**Homo sapiens Nicotinamide/nicotinic acid mononucleotide adenylyltransferase 2 (NMNAT2)**

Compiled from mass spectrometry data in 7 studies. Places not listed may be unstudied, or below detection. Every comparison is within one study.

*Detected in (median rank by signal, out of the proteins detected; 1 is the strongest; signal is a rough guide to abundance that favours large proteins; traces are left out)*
NB1 cells; #4200 of 6700 (1 study)
white matter; #4400 of 6900 (1 study)
prefrontal cortex; #5800 of 8500 (1 study)

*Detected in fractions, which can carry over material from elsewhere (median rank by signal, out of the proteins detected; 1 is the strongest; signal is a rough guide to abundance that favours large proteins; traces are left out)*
NB-EBC1 cells, plasma membrane; #1500 of 5000 (1 study)

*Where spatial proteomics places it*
plasma membrane (UniProt gives Golgi and cytoplasmic vesicle membrane); iNeurons

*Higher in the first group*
small extracellular vesicles from human triple-negative breast cancer cells | chloroquine vs untreated | 1.3-fold (n=3)

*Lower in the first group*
human iPSC-derived (KOLF2.1J) neurons differentiated for 21 days | H1N1 (MOI 5, 48 h) vs mock infection | 1.8-fold (n=3)
human iPSC-derived (KOLF2.1J) neurons differentiated for 21 days | HSV-1 (MOI 0.1, 5 days) vs mock infection | 3.6-fold (n=3)